== Hgfac – HGF activator in Rattus norvegicus ==

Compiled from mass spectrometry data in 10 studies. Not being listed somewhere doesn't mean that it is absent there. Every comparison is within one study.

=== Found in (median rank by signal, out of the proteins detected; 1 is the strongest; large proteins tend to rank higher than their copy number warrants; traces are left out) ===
* blood plasma [rank 170 of 670 (2 studies, 150 to 180)]
* cerebrospinal fluid [rank 560 of 990 (1 study)]
* urine [rank 1100 of 1900 (1 study)]
* liver [rank 3000 of 4400 (2 studies, 2800 to 3200)]
* INS-1E cells [rank 5400 of 10000 (1 study)]

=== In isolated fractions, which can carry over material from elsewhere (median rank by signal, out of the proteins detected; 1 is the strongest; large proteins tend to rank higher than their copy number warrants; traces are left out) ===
* liver, microsomes [rank 800 of 5400 (1 study)]

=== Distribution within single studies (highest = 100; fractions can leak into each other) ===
* fractions of INS-1E cells: membranes 100, whole 48, nucleus 37, cytoplasm 7

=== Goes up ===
* pregnancy (day 18 of gestation) vs non-pregnant, in liver of adult female Wistar rats: 1.7× (n=7)
* 3 h after oleic acid vs before treatment, in lung tissue of rats: 3.8× (n=3)
* 6 h after oleic acid vs before treatment, in lung tissue of rats: 2.9× (n=3)

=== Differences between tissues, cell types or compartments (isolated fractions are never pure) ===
* cytoplasm vs total lysate, in Rattus norvegicus INS-1E cells: 8.7× lower (n=3)
* membrane fraction vs total lysate, in Rattus norvegicus INS-1E cells: 1.7× higher (n=3)